## Mus musculus Cornifin-A (Sprr1a)

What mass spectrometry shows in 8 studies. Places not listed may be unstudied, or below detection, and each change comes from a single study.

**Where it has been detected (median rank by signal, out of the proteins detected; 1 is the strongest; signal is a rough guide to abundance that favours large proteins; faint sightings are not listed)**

- saliva; no. 35 of 2700 (1 study)
- skin; no. 80 of 5100 (2 studies, 15 to 140)
- oral lavage; no. 67 of 200 (1 study)
- back skin dermis; no. 400 of 1900 (1 study)
- ear dermis; no. 960 of 2000 (1 study)
- forepaw; no. 1000 of 1800 (1 study)

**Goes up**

- forepaws of mice; RDEB vs wild type, 3-4 weeks old: quantified only in RDEB 4 wk (n=3)

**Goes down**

- cultured mouse keratinocytes co-cultured with dermal fibroblasts; Foxn1 overexpression vs GFP control, both in hypoxia: 2-fold
- back skin of adult mice; cligosiban vs vehicle gel, both with imiquimod: 1.7-fold (n=6)
- back skin of adult mice; anti-IL-17RA antibody vs vehicle gel, both with imiquimod: 1.9-fold (n=6)